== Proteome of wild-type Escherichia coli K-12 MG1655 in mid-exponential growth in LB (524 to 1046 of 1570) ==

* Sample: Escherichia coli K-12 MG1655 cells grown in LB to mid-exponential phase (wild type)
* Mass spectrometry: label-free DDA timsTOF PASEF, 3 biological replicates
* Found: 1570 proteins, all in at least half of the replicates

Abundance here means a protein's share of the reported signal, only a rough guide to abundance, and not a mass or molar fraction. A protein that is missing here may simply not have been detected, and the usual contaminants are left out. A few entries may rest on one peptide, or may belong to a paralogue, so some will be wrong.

gene_name	abundance (ppm)	seen_in
ychN	280	3/3
prfC	280	3/3
yjbJ	280	3/3
yggN	280	3/3
uspG	280	3/3
narP	280	3/3
dusA	270	3/3
gltD	270	3/3
gshB	270	3/3
proV	270	3/3
truB	270	3/3
cysM	270	3/3
tyrB	270	3/3
rlmN	270	3/3
dhaM	270	3/3
thrA	270	3/3
rcsB	270	3/3
ydhQ	270	3/3
galT	270	3/3
uxuB	270	3/3
glpX	270	3/3
pgm	270	3/3
mlaB	260	3/3
dapB	260	3/3
slyX	260	3/3
cysQ	260	3/3
sspB	260	3/3
menB	260	3/3
fnr	260	3/3
pdxY	260	3/3
nuoI	260	3/3
uvrY	260	3/3
hxpB	260	3/3
pmbA	260	3/3
dsbG	260	3/3
minE	260	3/3
rpsQ	250	3/3
degQ	250	3/3
mprA	250	3/3
rimP	250	3/3
yjdM	250	3/3
hslV	250	3/3
rraB	250	3/3
ygiC	250	3/3
nanK	250	3/3
gpsA	250	3/3
ycgR	250	3/3
gshA	250	3/3
folA	240	3/3
creA	240	3/3
proXp-y	240	3/3
thrC	240	3/3
deoA	240	3/3
mfd	240	3/3
rimO	240	3/3
pepA	240	3/3
yibT	240	3/3
ybaK	240	3/3
ompC	240	3/3
rpoD	240	3/3
loiP	240	3/3
yjbR	240	3/3
clpA	240	3/3
yibL	240	3/3
tyrS	240	3/3
pepT	240	3/3
hsdR	230	3/3
ycfP	230	3/3
yfgM	230	3/3
narH	230	3/3
rbsK	230	3/3
pfkA	230	3/3
ompT	230	3/3
rpsL	230	3/3
orn	230	3/3
flgG	230	3/3
add	230	3/3
yebY	230	3/3
yebG	230	3/3
rapA	230	3/3
prc	230	3/3
bamD	230	3/3
yqfB	230	3/3
gmk	220	3/3
mug	220	3/3
cysH	220	3/3
fumC	220	3/3
yejL	220	3/3
thrB	220	3/3
dhaK	220	3/3
relB	220	3/3
srmB	220	3/3
rplR	220	3/3
trxC	220	3/3
yahK	220	3/3
ycdY	220	3/3
rph	220	3/3
cyaY	220	3/3
lpxD	220	3/3
der	220	3/3
yffS	220	3/3
fkpB	210	3/3
zapA	210	3/3
rsmH	210	3/3
dld	210	3/3
slyB	210	3/3
ribC	210	3/3
purD	210	3/3
efeO	210	3/3
speD	210	3/3
ispA	200	3/3
sseA	200	3/3
tsaE	200	3/3
tusA	200	3/3
lolD	200	3/3
dapE	200	3/3
cfa	200	3/3
nemA	200	3/3
pepE	200	3/3
ghrA	200	3/3
ispH	200	3/3
clpP	200	3/3
mnmG	200	3/3
nagZ	200	3/3
mglA	190	3/3
tolC	190	3/3
murE	190	3/3
tesA	190	3/3
acuI	190	3/3
yidA	190	3/3
yiiM	190	3/3
aroC	190	3/3
flgD	190	3/3
ytfP	190	3/3
flgC	190	3/3
sodA	190	3/3
rihA	190	3/3
pdxK	190	3/3
ltaE	190	3/3
dmsA	190	2/3
ykgE	190	3/3
yqgE	190	3/3
udk	190	3/3
yciK	190	3/3
uspF	180	3/3
trmA	180	3/3
nfo	180	3/3
tsuB	180	3/3
moeA	180	3/3
ynfB	180	3/3
acnA	180	3/3
rsuA	180	3/3
fre	180	3/3
proC	180	3/3
ykgG	180	3/3
tgt	180	3/3
ppiA	180	3/3
acs	180	3/3
wecC	180	3/3
ibpB	180	3/3
rhlB	180	3/3
alsB	180	3/3
ddlB	180	3/3
speA	180	3/3
dcyD	170	3/3
treB	170	3/3
tsaC	170	3/3
dxs	170	3/3
yejK	170	3/3
ycdX	170	3/3
rstA	170	3/3
uxaC	170	3/3
lptB	170	3/3
yhjJ	170	3/3
nanM	170	3/3
hslO	170	3/3
dhaL	170	3/3
ldhA	170	3/3
gph	170	3/3
usg	170	3/3
rna	170	3/3
flgH	170	3/3
prmB	170	3/3
rpoE	170	3/3
speE	160	3/3
yajD	160	3/3
yciI	160	3/3
ligA	160	3/3
solA	160	3/3
tsaD	160	3/3
iscX	160	3/3
yhfA	160	3/3
araF	160	3/3
panC	160	3/3
yajG	160	3/3
maa	160	3/3
yihD	160	3/3
ivy	160	3/3
rsmA	160	3/3
mnmA	160	3/3
atpC	160	3/3
murB	150	3/3
kbp	150	3/3
pdxB	150	3/3
hscB	150	3/3
yaeP	150	3/3
glnQ	150	3/3
ftsH	150	3/3
arcB	150	3/3
ghrB	150	3/3
frmA	150	3/3
cobB	150	3/3
fliD	150	3/3
fliH	150	3/3
dolP	150	3/3
thyA	150	3/3
rpe	150	3/3
yhcN	150	3/3
cmoA	150	3/3
yqhD	150	3/3
ybcJ	150	3/3
yggE	150	3/3
ygfB	150	3/3
obgE	150	3/3
dcp	150	3/3
srkA	150	3/3
yceH	150	3/3
yceI	140	3/3
msrC	140	3/3
pfkB	140	3/3
allR	140	3/3
yjcZ	140	3/3
yhdE	140	3/3
gltB	140	3/3
glk	140	3/3
oxyR	140	3/3
baeR	140	3/3
ibpA	140	3/3
yecF	140	3/3
glpB	140	3/3
ribD	140	3/3
znuA	140	3/3
dnaN	140	3/3
ubiG	140	3/3
dnaB	140	3/3
rnr	140	3/3
yfcL	140	3/3
mdoD	140	3/3
bamB	140	3/3
garL	140	3/3
fdhE	140	3/3
yacG	130	3/3
lpoA	130	3/3
nrdR	130	3/3
dinJ	130	3/3
cysJ	130	3/3
pflA	130	3/3
flgB	130	3/3
hemE	130	3/3
yajO	130	3/3
tsr	130	3/3
cnu	130	3/3
gdhA	130	3/3
ydhF	130	3/3
rdgC	130	3/3
rplB	130	3/3
rlmJ	130	3/3
codA	130	3/3
purR	130	3/3
slyA	130	3/3
chrR	130	3/3
yrdA	130	3/3
ribA	130	3/3
queE	120	3/3
hdhA	120	3/3
cysD	120	3/3
rof	120	3/3
metH	120	3/3
wbbI	120	3/3
trhO	120	3/3
panB	120	3/3
fliS	120	3/3
yidR	120	3/3
yceF	120	3/3
parC	120	3/3
flgF	120	3/3
rcnB	120	3/3
gabT	120	3/3
spy	120	3/3
ppsR	120	3/3
mpl	120	3/3
uvrA	120	3/3
wrbA	120	3/3
atpF	120	3/3
rlmG	120	3/3
ybhC	120	3/3
gmhB	120	3/3
zapD	120	3/3
rsmG	120	3/3
fbaB	120	3/3
ytfJ	120	3/3
rsmE	120	3/3
yaiL	120	3/3
yfeX	110	3/3
prmA	110	3/3
potA	110	3/3
gss	110	3/3
ycfH	110	3/3
ybiV	110	3/3
fucI	110	3/3
mlaC	110	3/3
insH21	110	3/3
yjjX	110	3/3
ypfJ	110	3/3
hdeA	110	3/3
rlmB	110	3/3
yjjA	110	3/3
yecJ	110	3/3
sdaA	110	3/3
yaiI	110	3/3
nikA	110	3/3
rfaH	110	3/3
cheB	110	3/3
ubiD	110	3/3
yciH	110	3/3
tldD	110	3/3
rsxG	110	3/3
ispF	110	3/3
putA	110	3/3
iaaA	110	3/3
folC	110	3/3
era	110	3/3
gloB	110	3/3
ycaO	110	3/3
fabY	110	3/3
nagE	110	3/3
queC	110	3/3
ybeL	100	3/3
trpA	100	3/3
dcrB	100	3/3
yfcD	100	3/3
yieP	100	3/3
nadC	100	3/3
thiB	100	3/3
yiiQ	100	3/3
yjdC	100	3/3
yjiA	100	3/3
rnhB	100	3/3
fliJ	100	3/3
ratB	99	3/3
yiiS	99	3/3
truD	98	3/3
argE	98	3/3
rdgB	98	3/3
yqcA	98	3/3
purU	97	3/3
msrA	97	3/3
tehB	97	3/3
ppnN	97	3/3
ilvD	97	3/3
aroA	96	3/3
rng	96	3/3
pdeH	96	3/3
rseB	95	3/3
mutS	94	3/3
trmL	93	3/3
yqjI	93	3/3
tesB	92	3/3
mntR	92	3/3
dkgA	92	3/3
bfr	92	3/3
ycgL	92	3/3
ydcY	91	3/3
flxA	91	3/3
pdxH	91	3/3
fliZ	90	3/3
yqjH	90	3/3
rplW	90	3/3
yeiR	90	3/3
uspD	90	3/3
ugpB	89	3/3
gcvH	89	3/3
yecD	89	3/3
trpR	89	3/3
frmR	89	3/3
speG	89	3/3
ispB	88	3/3
cpdA	88	3/3
mtfA	87	3/3
moaC	87	3/3
ampD	87	3/3
ybjQ	87	3/3
alr	87	3/3
osmE	87	3/3
nudE	86	3/3
gpmB	86	3/3
gutQ	86	3/3
yjaG	86	3/3
pncC	85	3/3
coaD	85	3/3
ygiW	85	3/3
tdk	85	3/3
rnc	84	3/3
lpp	84	3/3
napA	84	3/3
greB	84	3/3
roxA	84	3/3
yedD	83	3/3
amiC	82	3/3
dacC	82	3/3
cueO	82	3/3
flgI	82	3/3
mipA	82	3/3
hisD	82	3/3
hflC	80	3/3
mgsA	80	3/3
hxpA	80	3/3
parE	80	3/3
hflD	79	3/3
hisF	79	3/3
dkgB	79	3/3
flgA	79	3/3
oppF	79	3/3
trpB	79	3/3
ppiD	78	3/3
mak	78	3/3
gstA	78	3/3
rpoN	77	3/3
potF	77	2/3
surE	77	3/3
lacZ	77	3/3
pssA	77	3/3
gadA	76	3/3
ispD	76	3/3
fucO	76	3/3
mtlD	75	3/3
csdE	75	3/3
rodZ	75	3/3
corC	75	3/3
yihX	74	3/3
ydcF	74	3/3
cyoA	73	3/3
glnG	73	3/3
ybjX	73	2/3
pdeL	72	3/3
trhP	72	3/3
rluC	72	3/3
murC	72	3/3
ybjN	71	3/3
yaaA	71	3/3
yqjG	71	3/3
acrA	71	3/3
ilvE	70	3/3
pdhR	70	3/3
uvrD	69	3/3
metJ	68	3/3
fadA	68	3/3
yqjD	68	3/3
purL	68	3/3
yajL	67	3/3
nrdD	67	3/3
srlR	67	3/3
mioC	67	3/3
dedD	67	3/3
ompX	67	3/3
tabA	66	3/3
prlF	66	3/3
azoR	66	3/3
nlpD	66	3/3
rlmE	66	3/3
rfbD	66	3/3
ppk	65	3/3
ftsA	65	3/3
uup	65	3/3
yoaH	65	3/3
thiI	65	3/3
yqgF	65	3/3
secG	65	3/3
asnB	65	3/3
rbsD	64	3/3
flhE	64	3/3
yiaF	64	3/3
qorB	64	3/3
ratA	64	3/3
lptD	64	3/3
yahO	63	3/3
prfA	63	3/3
holE	63	3/3
yciT	63	3/3
hcxB	63	3/3
tas	62	3/3
tusE	62	3/3
iadA	62	3/3
ftsN	62	3/3
rnt	62	3/3
malK	61	3/3
ynjE	61	3/3
uspE	61	3/3
cytR	61	3/3
cpxP	61	3/3
moaE	61	3/3
gatD	60	3/3
malQ	60	3/3
gpr	60	3/3
mukE	60	3/3
cutC	59	3/3
fecB	59	3/3
ytfQ	59	3/3
rffG	59	3/3
rbsA	59	3/3
aroB	58	3/3
fliI	58	3/3
lplA	58	3/3
cysN	58	3/3
rluD	58	3/3
cysB	58	3/3
ydhR	58	3/3
glpT	57	3/3
curA	57	3/3
ansA	57	3/3
aer	57	3/3
hflX	57	3/3
ebgR	57	3/3